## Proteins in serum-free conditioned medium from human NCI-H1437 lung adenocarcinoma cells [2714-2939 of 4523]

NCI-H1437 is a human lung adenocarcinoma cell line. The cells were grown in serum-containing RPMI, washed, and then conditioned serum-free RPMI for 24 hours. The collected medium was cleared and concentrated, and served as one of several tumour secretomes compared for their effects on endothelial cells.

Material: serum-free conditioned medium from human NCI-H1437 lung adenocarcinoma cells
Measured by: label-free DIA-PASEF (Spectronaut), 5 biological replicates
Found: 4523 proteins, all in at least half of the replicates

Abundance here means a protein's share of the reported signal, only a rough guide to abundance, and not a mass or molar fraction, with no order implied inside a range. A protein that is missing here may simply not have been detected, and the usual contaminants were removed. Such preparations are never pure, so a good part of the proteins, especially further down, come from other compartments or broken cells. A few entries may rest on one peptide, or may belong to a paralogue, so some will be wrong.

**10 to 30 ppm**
AAMDC: known location: cytoplasm; AARSD1: known location: cytoplasm; ACAA1: known location: peroxisome; ACAD9: known location: mitochondrion; ACADSB: known location: mitochondrion; ACOT9: known location: mitochondrion; ADPRS: known location: nucleus and cytoplasm; AFDN: known location: cell junction and adherens junction; AGTRAP: known location: endoplasmic reticulum and Golgi.
AK4: known location: mitochondrion; ALDH3A2: known location: microsome membrane and endoplasmic reticulum; ANK3: known location: cytoplasm and cytoskeleton; ANLN: known location: nucleus and cytoplasm; ANXA6: known location: cytoplasm and melanosome; AP3D1: known location: cytoplasm and Golgi; APIP: known location: cytoplasm; ARHGAP17: known location: membrane and cytoplasm; ARL6IP1: known location: endomembrane system and endoplasmic reticulum.
ARMT1; ASDURF: known location: cytoplasm; AVL9: known location: recycling endosome and membrane; BAG5; BAIAP2: known location: cytoplasm and membrane; BICD2: known location: Golgi and cytoplasm; BLOC1S1: known location: mitochondrion and cytoplasm; C15orf40; CACHD1: known location: membrane.
CACNA2D1: known location: membrane and cell membrane; CARS2: known location: mitochondrion; CBL: known location: cytoplasm and cell membrane; CCDC22: known location: endosome and cytoplasm; CCDC93: known location: early endosome; CD151: known location: cell membrane; CD99L2: known location: cell membrane and cell junction; CDC73: known location: nucleus; CDH10: known location: cell membrane.
CDH5: known location: cell junction and adherens junction; CEMIP: known location: nucleus and cytoplasm; CFAP65: known location: cell projection and cilium; CHCHD3: known location: mitochondrion and cytoplasm; CHMP4C: known location: cytoplasm and cytosol; CHP1: known location: nucleus and cytoplasm; CIAO2B: known location: nucleus and cytoplasm; CKS2; CLIP1: known location: cytoplasm and cytoskeleton.
CLMN: known location: membrane; CMAS: known location: nucleus; CNOT1: known location: cytoplasm and p-body; COCH: known location: secreted and extracellular space; COPG2: known location: cytoplasm and cytosol; COPS7B: known location: cytoplasm and nucleus; CRABP1: known location: cytoplasm; CUL3: known location: nucleus and Golgi; CUL4B: known location: cytoplasm and nucleus.
CUL5: known location: nucleus; CWC27: known location: nucleus; CYB5B: known location: mitochondrion; DCAF11; DCAF7: known location: cytoplasm and nucleus; DCTD; DCTN6: known location: cytoplasm and cytoskeleton; DDOST: known location: endoplasmic reticulum; DDX49: known location: nucleus and nucleolus.
DHX29: known location: cytoplasm; DHX30: known location: cytoplasm and mitochondrion; DIP2B: known location: cell projection and dendrite; DNAJC13: known location: early endosome and early endosome membrane; DNM1: known location: cell membrane and membrane; DPF2: known location: nucleus and cytoplasm; EFL1; EGFL7: known location: secreted and extracellular space; EHD1: known location: recycling endosome membrane and early endosome membrane.
EIF2B4: known location: cytoplasm and cytosol; ELP1: known location: cytoplasm and nucleus; EPS15: known location: cytoplasm and cell membrane; ERBB3: known location: cell membrane and secreted; EXOSC7: known location: nucleus and nucleolus; F13A1: known location: cytoplasm and secreted; FMC1: known location: mitochondrion; FNTB; GALNT1: known location: Golgi and secreted.
GAPVD1: known location: membrane and endosome; GSKIP: known location: cytoplasm and nucleus; GTF2A1: known location: nucleus; GTPBP4: known location: nucleus and nucleolus; HACD3: known location: endoplasmic reticulum; HGH1; HNRNPH2: known location: nucleus and nucleoplasm; HSBP1: known location: nucleus; HSF1: known location: nucleus and cytoplasm.
HSP90AA4P: known location: cytoplasm; HYAL1: known location: secreted and lysosome; IK: known location: nucleus and nucleoplasm; IKBKG: known location: cytoplasm and nucleus; INF2: known location: cytoplasm and perinuclear region; IQGAP2; IRGQ: known location: lysosome and cytoplasmic vesicle; ISCU: known location: mitochondrion and cytoplasm; ITGA6: known location: cell membrane.
KIF4A: known location: nucleus and cytoplasm; KLK5: known location: secreted; LARP4B: known location: cytoplasm and cytosol; LNPEP: known location: cell membrane and secreted; LONP1: known location: mitochondrion; MAGED2; MCMBP: known location: nucleus; METAP1: known location: cytoplasm; METAP2: known location: cytoplasm.
MGMT: known location: nucleus; Mgu: known location: cytoplasm and cytosol; MLPH: known location: cytoplasm; MMP15: known location: membrane; MPI: known location: cytoplasm; MRPL50: known location: mitochondrion; MT1E; MYO1C: known location: cytoplasm and nucleus; NCK1: known location: cytoplasm and endoplasmic reticulum.
NELFA: known location: nucleus; NOP16: known location: nucleus and nucleolus; NPEPL1; NRBP1: known location: cytoplasm and cell cortex; NRCAM: known location: cell membrane and cell projection; NTMT1: known location: nucleus; NUDT14: known location: cytoplasm; NUFIP2: known location: nucleus and cytoplasm; NUMB: known location: cell membrane and endosome membrane.
NUP205: known location: nucleus and nuclear pore complex; OPLAH: known location: cytoplasm and cytosol; PAAF1; PALLD: known location: cytoplasm and cytoskeleton; PALM2AKAP2: known location: apical cell membrane; PCDHAC2: known location: cell membrane; PCYT1A: known location: cytoplasm and cytosol; PDGFA: known location: secreted; PDGFC: known location: cytoplasm and cytosol.
PDIA5: known location: endoplasmic reticulum; PLCB3: known location: cytoplasm and membrane; PMPCA: known location: mitochondrion; PODXL: known location: apical cell membrane and cell projection; POLE4: known location: nucleus; PON2: known location: membrane; PQBP1: known location: nucleus and cytoplasmic granule; PRPF3: known location: nucleus; PRPF4: known location: nucleus.
PSEN1: known location: endoplasmic reticulum and Golgi; PTPN1: known location: endoplasmic reticulum; PTPRG: known location: membrane; RAB25: known location: cell membrane and cytoplasmic vesicle; RAB3GAP2: known location: cytoplasm and endoplasmic reticulum; RABL6: known location: cytoplasm and nucleus; RAD21: known location: nucleus and chromosome; RAE1: known location: cytoplasm and nucleus; RAI14: known location: cytoplasm and cytoskeleton.
RBM14: known location: nucleus and nucleolus; RBM26; RBM3: known location: nucleus and cytoplasm; RDH11: known location: endoplasmic reticulum; RGS10: known location: cytoplasm and cytosol; RNF113A: known location: nucleus; RNF40: known location: nucleus; RNMT: known location: nucleus; RNPS1: known location: nucleus and cytoplasm.
ROCK1: known location: cytoplasm and cytoskeleton; RPE; RPN2: known location: endoplasmic reticulum; RRAS2: known location: cell membrane and Golgi; RTN4RL1: known location: cell membrane and membrane raft; SAP30BP: known location: nucleus; SDK1: known location: cell membrane and synapse; SEC14L2: known location: cytoplasm and nucleus; SEC24D: known location: cytoplasmic vesicle and copii-coated vesicle membrane.
SEMA3G: known location: secreted; SEPTIN8: known location: cytoplasm and cytoskeleton; SERPINB7: known location: cytoplasm; SERPING1: known location: secreted; SMU1: known location: cytoplasm and nucleus; SNAP29: known location: cytoplasm and Golgi; SNRPB2: known location: nucleus; SNTB2: known location: membrane and cytoplasmic vesicle; SNW1: known location: nucleus.
SNX18: known location: endomembrane system and endosome membrane; SORBS2: known location: cytoplasm and perinuclear region; SPAG7: known location: nucleus; SPP2: known location: secreted; SSU72: known location: nucleus and cytoplasm; STAT1: known location: cytoplasm and nucleus; STK24: known location: cytoplasm and nucleus; STK4: known location: cytoplasm and nucleus; STRN4: known location: cytoplasm.
STXBP2; SZRD1; TANK: known location: cytoplasm; TBC1D15: known location: cytoplasm; TDRD3: known location: cytoplasm and nucleus; TESC: known location: nucleus and cytoplasm; THUMPD3: known location: cytoplasm; TIGAR: known location: cytoplasm and nucleus; TM9SF2: known location: endosome membrane and Golgi.
TMED2: known location: cytoplasmic vesicle membrane and cytoplasmic vesicle; TMPRSS13: known location: cell membrane and secreted; TNFAIP2; TOR1AIP1: known location: nucleus; TOR3A: known location: cytoplasm and endoplasmic reticulum; TOX4: known location: nucleus and chromosome; TP53RK: known location: cytoplasm and nucleus; TPBG: known location: cell membrane; TRAFD1.
TRIM16: known location: cytoplasm; TRIP6: known location: cytoplasm and cytoskeleton; TTC19: known location: mitochondrion; TXLNA; UBAC1: known location: cytoplasm; UBE2Q1: known location: nucleus and cell projection; UBL4A: known location: cytoplasm and cytosol; UBR1: known location: cytoplasm and cytosol; UBTF: known location: nucleus and nucleolus.
UCK2; UGT1A6: known location: microsome and endoplasmic reticulum; UNC119B: known location: cell projection and cilium; USP15: known location: cytoplasm and nucleus; VAC14: known location: endosome membrane and microsome membrane; WDHD1: known location: nucleus and nucleoplasm; YIPF6: known location: Golgi; YTHDF2: known location: cytoplasm and cytosol; ZDHHC5: known location: cell membrane and synapse.
ZFPL1: known location: Golgi.